**Saccharomyces cerevisiae Large ribosomal subunit protein eL42A (RPL42A) [P0CX27]**

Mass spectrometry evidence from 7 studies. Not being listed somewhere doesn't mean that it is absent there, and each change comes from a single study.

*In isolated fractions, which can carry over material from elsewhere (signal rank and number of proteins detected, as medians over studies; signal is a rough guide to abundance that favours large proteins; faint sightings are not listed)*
- cultured cells, carbonate-washed membranes [#350 of 2900 (1 study)]
- cultured cells, crude membranes [#430 of 3500 (1 study)]
- cultured cells, ribosomes [#350 of 1900 (1 study)]
- cultured cells, vacuoles [#590 of 2000 (1 study)]
- cultured cells, chromatin [#1100 of 4600 (1 study)]

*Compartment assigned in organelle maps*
- ribosome [yeast cells]

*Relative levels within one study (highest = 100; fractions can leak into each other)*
- fractions of cultured cells: carbonate-washed membranes 100, crude membranes 78, ER membranes, Rtn1 immunoisolation 33, whole 31

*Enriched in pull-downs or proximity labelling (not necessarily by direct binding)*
- TAP pull-downs from Saccharomyces cerevisiae BY4741 cells grown in YPD; Prp43-TAP pull-down vs untagged control pull-down: 11-fold (n=4)

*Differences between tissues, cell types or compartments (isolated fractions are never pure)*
- Saccharomyces cerevisiae cells expressing Elo3 bait grown in SCD complete medium; Elo3-isolated ER membranes vs whole cell lysate: 1.9-fold lower (n=3)
- Saccharomyces cerevisiae cells expressing Rtn1 bait grown in SCD complete medium; Rtn1-isolated ER membranes vs whole cell lysate: 1.8-fold lower (n=3)